Title: NUP54 – Nucleoporin 54, Gallus gallus

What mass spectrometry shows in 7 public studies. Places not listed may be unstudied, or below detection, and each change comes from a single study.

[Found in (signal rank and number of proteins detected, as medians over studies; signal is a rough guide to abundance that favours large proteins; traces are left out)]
• DT40 cells [rank 1100 of 5100 (2 studies)]
• chondrogenic micromass culture [rank 1500 of 5900 (1 study)]
• bursa of Fabricius (Gallus gallus with Reticuloendotheliosis virus) [rank 2200 of 5600 (1 study)]
• brain [rank 3400 of 6300 (1 study)]
• midbrain [rank 3400 of 5800 (1 study)]

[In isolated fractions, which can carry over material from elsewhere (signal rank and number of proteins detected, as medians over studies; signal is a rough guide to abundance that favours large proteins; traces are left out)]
• DT40 cells, chromatin [rank 850 of 4200 (1 study)]

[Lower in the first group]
• chondrogenic micromass cultures from chicken embryonic limb bud chondroprogenitor cells; day 15 vs day 1 of chondrogenic culture: 1.5x (n=3)
• chondrogenic micromass cultures from chicken embryonic limb bud chondroprogenitor cells; day 6 vs day 1 of chondrogenic culture: 1.7x (n=3)

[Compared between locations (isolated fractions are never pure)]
• Gallus gallus embryo cells; migrasomes (collagen) vs cell body: 3.3x lower (n=3)
• Gallus gallus embryo cells; migrasomes (trypsin) vs cell body: 3.2x lower (n=2)